# Acer3 Alkaline ceramidase 3 in Mus musculus

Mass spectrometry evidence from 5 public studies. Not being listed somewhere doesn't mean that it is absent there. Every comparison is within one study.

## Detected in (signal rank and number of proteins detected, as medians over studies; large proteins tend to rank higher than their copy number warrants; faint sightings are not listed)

• blood myeloid cells: no. 1200 of 6000 (1 study)
• spinal cord macrophages: no. 3400 of 8400 (1 study)
• microglia: no. 3600 of 6700 (2 studies, 3400 to 3800)

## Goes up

• Myc knockout vs control — splenic follicular B cells from mice, sorted and activated in culture with anti-IgM and IL-4 for 24 h — 2× (n=3)
• methyl beta-cyclodextrin (24 h) vs vehicle — membrane fraction of bone marrow cells from INR leukemic mice cultured ex vivo — 2.1× (n=3)
• Compound 27 Elovl1 inhibitor (7 days) vs vehicle — membrane fraction of bone marrow cells from INR leukemic mice co-cultured with bone marrow endothelial cells — 2.1× (n=3)